Title: CPK24, Calcium-dependent protein kinase 24 in Oryza sativa

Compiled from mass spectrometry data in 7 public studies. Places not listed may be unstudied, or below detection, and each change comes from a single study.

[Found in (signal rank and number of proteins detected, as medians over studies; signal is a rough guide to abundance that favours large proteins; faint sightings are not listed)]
leaf (Oryza sativa with Magnaporthe oryzae) | rank 720 of 2300 (1 study)
leaf | rank 1600 of 6200 (5 studies, 530 to 3600)
seedling | rank 1300 of 4200 (1 study)
shoot | rank 1300 of 4300 (1 study)
shoot (Oryza sativa with Rhizoctonia solani) | rank 1400 of 4300 (1 study)
seed | rank 2100 of 6000 (1 study)